Rattus norvegicus Flrt1 Leucine-rich repeat transmembrane protein FLRT1

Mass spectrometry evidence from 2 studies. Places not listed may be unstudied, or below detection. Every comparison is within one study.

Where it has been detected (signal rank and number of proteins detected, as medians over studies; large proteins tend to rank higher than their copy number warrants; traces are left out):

• urine — #1200 of 1900 (1 study)
• INS-1E cells — #6200 of 10000 (1 study)

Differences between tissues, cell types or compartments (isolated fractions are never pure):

• Rattus norvegicus INS-1E cells; nucleus vs total lysate: 2.1x higher (n=3)